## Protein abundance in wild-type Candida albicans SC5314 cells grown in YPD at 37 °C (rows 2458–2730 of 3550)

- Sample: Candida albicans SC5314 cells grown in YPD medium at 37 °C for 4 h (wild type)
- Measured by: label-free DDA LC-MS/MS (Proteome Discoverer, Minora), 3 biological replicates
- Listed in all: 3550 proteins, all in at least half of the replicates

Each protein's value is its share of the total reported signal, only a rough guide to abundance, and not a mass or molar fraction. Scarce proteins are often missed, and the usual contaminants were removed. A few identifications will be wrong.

rank,gene name,protein,amount (ppm)
2458,CaO19.985,Fibronectin type-III domain-containing protein,7.7
2459,MOG1,Ran GTPase-binding protein,7.7
2460,CaO19.715,Septicolysin,7.7
2461,SNF5,Snf5p,7.7
2462,COQ2,"4-hydroxybenzoate polyprenyltransferase, mitochondrial",7.7
2463,CaO19.4219,Putative AAA family ATPase,7.7
2464,HFI1,Uncharacterized protein,7.7
2465,TOM37,SAM complex subunit,7.6
2466,CaO19.9016,Uncharacterized protein,7.6
2467,CaO19.2068,Mmc1 C-terminal domain-containing protein,7.6
2468,SLP99,PHB domain-containing protein,7.6
2469,VPS29,Vacuolar protein sorting-associated protein 29,7.6
2470,SEN34,tRNA-splicing endonuclease subunit Sen34,7.6
2471,CaO19.2386,U3 small nucleolar RNA-associated protein 11,7.6
2472,BDP1,Transcription factor TFIIIB subunit,7.6
2473,YPS7,Putative aspartic endopeptidase,7.5
2474,BET2,Geranylgeranyl transferase type-2 subunit beta,7.5
2475,CaO19.5213,CID domain-containing protein,7.5
2476,CaO19.12626,Glutamine amidotransferase subunit,7.5
2477,CaO19.529,Uncharacterized protein,7.5
2478,RTT103,CID domain-containing protein,7.5
2479,CaO19.7358,SAM complex subunit,7.5
2480,UTP25,U3 small nucleolar RNA-associated protein 25,7.4
2481,HEX1,Beta-hexosaminidase,7.4
2482,UGA21,Succinate-semialdehyde dehydrogenase,7.4
2483,CaO19.7519,Uncharacterized protein,7.4
2484,CaO19.4749,Uncharacterized protein,7.4
2485,MUC1,Muc1p,7.4
2486,CaO19.6462,ER membrane protein complex subunit 3,7.3
2487,CAALFM_C305360CA,"Lon protease homolog 2, peroxisomal",7.3
2488,CaO19.1083,NFACT-R_1 domain-containing protein,7.3
2489,FAB1,1-phosphatidylinositol-3-phosphate 5-kinase,7.3
2490,CaO19.4677,HIT-type domain-containing protein,7.3
2491,EXO84,Exocyst complex component EXO84,7.3
2492,VAC7,Vac7p,7.3
2493,CaO19.5049,Protein CMS1,7.3
2494,CaO19.4686,PINc domain-containing protein,7.3
2495,RRP46,Exosome non-catalytic core subunit,7.2
2496,JEM1,Jem1p,7.2
2497,CaO19.12946,Autophagy-related protein 25,7.2
2498,CAALFM_C400490WA,2-(3-amino-3-carboxypropyl)histidine synthase subunit 2-2,7.2
2499,PTI1,Cleavage polyadenylation factor subunit,7.2
2500,CaO19.4245,PH domain-containing protein,7.2
2501,CaO19.5275,Vta1p,7.2
2502,CaO19.3627,4HBT domain-containing protein,7.2
2503,STE23,Metalloendopeptidase,7.2
2504,CaO19.3890,DNA-dependent ATPase,7.2
2505,CaO19.583,Dioxygenase,7.2
2506,CaO19.3806,Glucose-induced degradation complex subunit,7.1
2507,TFB3,RNA polymerase II transcription factor B 38 kDa subunit,7.1
2508,CaO19.10405,Uncharacterized protein,7.1
2509,CaO19.1185,Ubiquitin-conjugating protein,7.1
2510,CaO19.587,WD_REPEATS_REGION domain-containing protein,7
2511,HDA1,Histone deacetylase HDA1,7
2512,ECM42,"Arginine biosynthesis bifunctional protein ArgJ, mitochondrial",7
2513,SEC62,Translocation protein SEC62,7
2514,RAD7,UV-damaged DNA-binding protein,6.9
2515,NUP116,FG-nucleoporin,6.9
2516,CaO19.7670,Uncharacterized protein,6.9
2517,IMP4,SnoRNA-binding rRNA-processing protein,6.9
2518,PRI2,DNA primase large subunit,6.9
2519,CKA1,Casein kinase 2 catalytic subunit,6.9
2520,MSW1,Tryptophanyl-tRNA synthetase,6.9
2521,SFC1,Mitochondrial thiamine pyrophosphate carrier 1,6.9
2522,CaO19.1244,Oxidant-induced cell-cycle arrest protein 5,6.9
2523,SMM1,Smm1p,6.9
2524,SRB6,Mediator of RNA polymerase II transcription subunit 22,6.9
2525,CaO19.5250,CoA_binding domain-containing protein,6.9
2526,CaO19.75,Exocyst complex component SEC5,6.8
2527,RTF1,Rtf1p,6.8
2528,VAC14,Vac14_Fig4_bd domain-containing protein,6.8
2529,COG4,Component of oligomeric Golgi complex 4,6.8
2530,NAF1,H/ACA ribonucleoprotein complex non-core subunit NAF1,6.8
2531,CaO19.2442,BOD1/SHG1 domain-containing protein,6.7
2532,CaO19.9024,Cyanamide hydratase,6.7
2533,MEF2,"Ribosome-releasing factor 2, mitochondrial",6.7
2534,MAP1,Methionine aminopeptidase,6.7
2535,CaO19.10872,SRPBCC domain-containing protein,6.7
2536,MYO1,Myosin 1,6.7
2537,CaO19.11208,rRNA-binding ribosome biosynthesis protein,6.7
2538,NAM2,Leucyl-tRNA synthetase,6.7
2539,BCR1,Biofilm and cell wall regulator 1,6.7
2540,RPC25,DNA-directed RNA polymerase III subunit,6.7
2541,FMP25,Uncharacterized protein,6.7
2542,MGR1,Mitochondrial inner membrane i-AAA protease complex subunit MGR1,6.6
2543,CaO19.7506,Uncharacterized protein,6.6
2544,GLG2,glycogenin glucosyltransferase,6.6
2545,DIM1,rRNA adenine N(6)-methyltransferase,6.6
2546,CaJ7_0414,Bromo domain-containing protein,6.6
2547,CUS1,U2 snRNP complex subunit,6.6
2548,CaO19.4171,ATPase_2 domain-containing protein,6.6
2549,CaO19.11189,Type 2C protein phosphatase,6.6
2550,PUT1,Proline dehydrogenase,6.6
2551,SOM1,Uncharacterized protein,6.6
2552,GTR1,GTP-binding protein,6.6
2553,CaO19.10757,LAA1-like C-terminal TPR repeats domain-containing protein,6.5
2554,PTP1,Tyrosine protein phosphatase,6.5
2555,CBC2,Nuclear cap-binding protein subunit 2,6.5
2556,CaO19.1873,Uncharacterized protein,6.5
2557,RTS2,C2H2-type domain-containing protein,6.5
2558,SIN4,Mediator of RNA polymerase II transcription subunit 16,6.4
2559,CaO19.955,Uncharacterized protein,6.4
2560,SWA2,,6.4
2561,MIG1,Transcription factor,6.4
2562,CaO19.445,Uncharacterized protein,6.4
2563,PAN3,PAN2-PAN3 deadenylation complex subunit PAN3,6.4
2564,CaO19.3213,UspA domain-containing protein,6.4
2565,PTK2,Protein kinase,6.4
2566,PSR1,Phosphatase,6.4
2567,SWC4,SWR1-complex protein 4,6.3
2568,BRX1,,6.3
2569,BMS1,GTPase,6.3
2570,CPR52,Peptidyl-prolyl cis-trans isomerase,6.3
2571,WHI4,mRNA-binding protein,6.3
2572,MIM1,Mim1p,6.3
2573,CHT4,Chitinase 4,6.3
2574,CPY3,Carboxypeptidase,6.3
2575,PNT1,Uncharacterized protein,6.3
2576,HST1,NAD-dependent protein deacetylase HST1,6.3
2577,RNH70,Exonuclease domain-containing protein,6.3
2578,EXO70,Exocyst complex protein EXO70,6.3
2579,CDC36,CCR4-NOT core subunit,6.3
2580,COG6,Conserved oligomeric Golgi complex subunit 6,6.2
2581,NUP188,Nucleoporin NUP188,6.2
2582,CaO19.6056,Phosphoglycerate mutase,6.2
2583,IFU5,Ifu5p,6.2
2584,CaO19.5802,18S rRNA aminocarboxypropyltransferase,6.2
2585,FKH2,Fork-head transcriptional regulator 2,6.2
2586,CaO19.4031,Hydrolase,6.2
2587,CaO19.4525,Uncharacterized protein,6.2
2588,RIO1,Serine/threonine-protein kinase RIO1,6.2
2589,COG3,Component of oligomeric Golgi complex 3,6.2
2590,CaO19.4533,SUI1 domain-containing protein,6.2
2591,CaO19.8988,Uncharacterized protein,6.2
2592,CaO19.2132,JAB1/MPN/MOV34 metalloenzyme domain-containing protein,6.2
2593,ALD6,Methylmalonate-semialdehyde dehydrogenase (CoA acylating),6.1
2594,BLM3,Blm3p,6.1
2595,FAP1,Uncharacterized protein,6.1
2596,CaO19.551,JmjC domain-containing protein,6.1
2597,ATP10,Uncharacterized protein,6
2598,CAALFM_C306240CA,Mitochondrial 54S ribosomal protein YmL39,6
2599,CAALFM_C100980WA,50S ribosomal protein L35,6
2600,QRI2,Non-structural maintenance of chromosomes element 4,6
2601,MMS2,E2 ubiquitin-conjugating protein,6
2602,POP2,CCR4-NOT core DEDD family RNase subunit,6
2603,PIF1,ATP-dependent DNA helicase RRM3,6
2604,HYM1,Hym1p,6
2605,GPX3,Glutathione peroxidase-like peroxiredoxin GPX3,6
2606,CDS1,Phosphatidate cytidylyltransferase,6
2607,CaO19.6580,Uncharacterized protein,6
2608,CaO19.7583,,5.9
2609,CaO19.1573,Cation-transporting ATPase,5.9
2610,CaO19.9593,Diacylglycerol kinase,5.9
2611,CaO19.916,Bax inhibitor 1,5.9
2612,SRB4,Mediator of RNA polymerase II transcription subunit 17,5.9
2613,SPT7,SAGA histone acetyltransferase complex subunit,5.9
2614,RPC82,DNA-directed RNA polymerase III subunit RPC3,5.9
2615,IFA21,Ifa21p,5.9
2616,STU1,Protein STU1,5.9
2617,COX11,Cox11p,5.9
2618,DOM34,Protein DOM34 homolog,5.9
2619,CAALFM_C503290CA,"37S ribosomal protein mrp10, mitochondrial",5.9
2620,CaO19.1776,Putative pantetheine-phosphate adenylyltransferase,5.9
2621,RPC19,DNA-directed RNA polymerase core subunit,5.9
2622,KIC1,Putative serine/threonine protein kinase,5.8
2623,CaO19.9917,Uncharacterized protein,5.8
2624,CaO19.2455,Glutamine amidotransferase subunit,5.8
2625,CaO19.6625,Vacuolar protein sorting-associated protein 75,5.8
2626,FCR3,Fcr3p,5.8
2627,CaO19.1426,Uncharacterized protein,5.8
2628,NAG3,Major facilitator superfamily multidrug transporter NAG3,5.8
2629,HRD3,Ubiquitin ligase complex subunit,5.8
2630,MCD4,GPI ethanolamine phosphate transferase 1,5.7
2631,UBC8,E2 ubiquitin-conjugating protein,5.7
2632,POX102,Acyl-coenzyme A oxidase,5.7
2633,CaO19.7304,Uncharacterized protein,5.7
2634,TAH18,NADPH-dependent diflavin oxidoreductase 1,5.7
2635,SPT2,Uncharacterized protein,5.7
2636,ALP1,Alp1p,5.7
2637,COG2,Component of oligomeric Golgi complex 2,5.7
2638,CaO19.7235,Uncharacterized protein,5.7
2639,CaO19.1479,FYVE-type domain-containing protein,5.6
2640,DRS2,Phospholipid-transporting ATPase,5.6
2641,DCP1,Uncharacterized protein,5.6
2642,RSD1,Uncharacterized protein,5.6
2643,PET100,Pet100p,5.6
2644,HMS1,Hms1p,5.6
2645,PTH1,CDP-diacylglycerol synthase,5.6
2646,DEG1,Pseudouridine synthase,5.6
2647,CAALFM_CR03260WA,DUF833-domain-containing protein,5.6
2648,TAF3,BTP domain-containing protein,5.6
2649,HTB2,Histone H2B.2,5.5
2650,TAF12,TFIID_20kDa domain-containing protein,5.5
2651,SUA5,Threonylcarbamoyl-AMP synthase,5.5
2652,MOB1,Mob1p,5.5
2653,CaO19.6662,Ubiquinone-binding protein,5.5
2654,CCA1,tRNA adenylyltransferase,5.5
2655,CaO19.7022,Uncharacterized protein,5.5
2656,CaO19.12279,N2227 domain-containing protein,5.5
2657,PSP1,Psp1p,5.5
2658,SNF2,SWI/SNF catalytic subunit,5.4
2659,CDC9,DNA ligase,5.4
2660,GPI16,GPI-anchor transamidase subunit,5.4
2661,TAF65,Transcription initiation factor TFIID subunit 8,5.4
2662,TIP39,mRNA splicing protein,5.4
2663,PRN4,Prn4p,5.4
2664,TRP1,N-(5'-phosphoribosyl)anthranilate isomerase,5.4
2665,TAF7,TAFII55_N domain-containing protein,5.4
2666,LSG1,Found in mitochondrial proteome protein 38,5.4
2667,CaO19.511,Ribosylnicotinamide kinase,5.4
2668,IHD2,Ihd2p,5.4
2669,NPC2,Phosphatidylglycerol/phosphatidylinositol transfer protein,5.4
2670,OCT1,Mitochondrial intermediate peptidase,5.4
2671,CaO19.5617,PHD domain-containing protein,5.4
2672,FOL2,GTP cyclohydrolase 1,5.3
2673,NHX1,Sodium/hydrogen exchanger,5.3
2674,AVT42,Aa_trans domain-containing protein,5.3
2675,CaO19.8954,Uncharacterized protein,5.3
2676,TIP20,Tip20p,5.3
2677,CaO19.6820,TFIID_20kDa domain-containing protein,5.3
2678,CaO19.3219,Metallophos domain-containing protein,5.3
2679,SSL2,DNA helicase,5.2
2680,FIS1,Mitochondrial fission 1 protein,5.2
2681,BEM3,Bem3p,5.2
2682,BNA7,Kynurenine formamidase,5.2
2683,CaO19.4544,Uncharacterized protein,5.2
2684,CAALFM_C502810WA,U6 snRNA-associated Sm-like protein LSm8,5.1
2685,CaO19.7058,DUF155 domain-containing protein,5.1
2686,SFT22,Protein transport protein SFT2,5.1
2687,CaO19.843,Phosphoprotein phosphatase,5.1
2688,PCF11,CID domain-containing protein,5.1
2689,CaO19.3644,Uncharacterized protein,5.1
2690,CaO19.3762,Uncharacterized protein,5.1
2691,GOS1,Golgi SNAP receptor complex member 1,5.1
2692,RMT2,Arginine N-methyltransferase 2,5.1
2693,CaO19.7594,Uncharacterized protein,5.1
2694,LSM5,RNA-binding protein,5.1
2695,YCS4,Condensin complex subunit 1,5.1
2696,CaO19.1731,HMG box domain-containing protein,5.1
2697,CaO19.13408,tRNA (Guanine-N2-)-methyltransferase,5.1
2698,DRE2,Fe-S cluster assembly protein DRE2,5.1
2699,YMC2,Mitochondrial thiamine pyrophosphate carrier 1,5.1
2700,CaO19.13974,Putative GTPase,5.1
2701,MAF1,Repressor of RNA polymerase III transcription MAF1,5.1
2702,DBF2,Cell cycle protein kinase DBF2,5.1
2703,SIM1,Secreted beta-glucosidase SIM1,5.1
2704,MRP21,Mitochondrial 37S ribosomal protein MRP21,5
2705,NOP6,Nop6p,5
2706,SEC1,Sec1p,5
2707,CaO19.8704,Uncharacterized protein,5
2708,CaO19.3302,CBM21 domain-containing protein,5
2709,CaO19.5258,Uncharacterized protein,5
2710,GRC3,Polynucleotide 5'-hydroxyl-kinase GRC3,4.9
2711,ARO9,Aromatic-amino-acid:2-oxoglutarate transaminase,4.9
2712,PAC1,Nuclear distribution protein PAC1,4.9
2713,CaO19.13652,Uncharacterized protein,4.9
2714,BIK1,CAP-Gly domain-containing protein,4.9
2715,NIK1,Histidine protein kinase NIK1,4.9
2716,CaJ7_0220,Uncharacterized protein,4.9
2717,BOS1,Protein transport protein BOS1,4.9
2718,CaO19.4575,ABC1 domain-containing protein,4.9
2719,CaO19.3990,DNA-directed RNA polymerase III subunit RPC9,4.9
2720,COG7,Golgi transport complex subunit,4.9
2721,HGT10,Glucose-inactivated glycerol proton symporter,4.9
2722,PDE1,3'\5'-cyclic-nucleotide phosphodiesterase PDE1,4.9
2723,RLF2,Uncharacterized protein,4.8
2724,BGL98,Beta-glucosidase,4.8
2725,ABZ1,p-aminobenzoic acid synthase,4.8
2726,CaO19.9058,COX assembly mitochondrial protein,4.8
2727,CaO19.7603,Cytochrome c oxidase assembly factor 6,4.8
2728,CaO19.1183,AB hydrolase-1 domain-containing protein,4.8
2729,NCA2,Uncharacterized protein,4.8
2730,ASH2,Ash2p,4.7